**Protein PLASTID MOVEMENT IMPAIRED 2 (PMI2) in Arabidopsis thaliana [Q9C9N6]**

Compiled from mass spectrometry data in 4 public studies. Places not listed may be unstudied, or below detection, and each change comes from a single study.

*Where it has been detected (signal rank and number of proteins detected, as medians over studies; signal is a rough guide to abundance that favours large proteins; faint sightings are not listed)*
whole plant: no. 6000 of 10000 (1 study)

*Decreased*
Arabidopsis thaliana plants | carbon starvation vs control with carbon, in atg8 nine-gene mutant | 2.1-fold (n=4)

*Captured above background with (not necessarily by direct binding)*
streptavidin pull-downs from 5-day-old Arabidopsis thaliana whole seedlings | TurboID-YFP-LTI6b pull-down vs no-bait background control, in Col-0 | quantified only in Col-0 LTI6b bait (n=3)
streptavidin pull-downs from 5-day-old Arabidopsis thaliana whole seedlings | TurboID-YFP-LTI6b pull-down vs no-bait background control, in cesa3je5 | quantified only in je5 LTI6b bait (n=3)
streptavidin pull-downs from biotin-treated Col-0 seedlings expressing TurboID-YFP-LTI6b vs streptavidin pull-downs from biotin-treated Col-0 seedlings without TurboID construct | TurboID-YFP-LTI6b pull-down vs untagged Col-0 background | quantified only in LTI6b in Col-0 (n=3)
streptavidin pull-downs from biotin-treated rhm1-1 mutant seedlings expressing TurboID-YFP-LTI6b vs streptavidin pull-downs from biotin-treated rhm1-1 mutant seedlings without TurboID construct | TurboID-YFP-LTI6b pull-down vs untagged rhm1-1 background | quantified only in LTI6b in rhm1-1 (n=3)
streptavidin pull-downs from 7-day-old Arabidopsis thaliana seedlings expressing TurboID-Venus-ROP6 vs streptavidin pull-downs from 7-day-old Arabidopsis thaliana seedlings expressing TurboID-YFP | TurboID-ROP6 pull-down vs TurboID-YFP alone, both mock-treated | 7.5-fold (n=3)
streptavidin pull-downs from 7-day-old Arabidopsis thaliana seedlings expressing TurboID-Venus-ROP6 vs streptavidin pull-downs from 7-day-old Arabidopsis thaliana seedlings expressing TurboID-YFP | TurboID-ROP6 pull-down vs TurboID-YFP alone, both IAA-treated | 2.5-fold (n=3)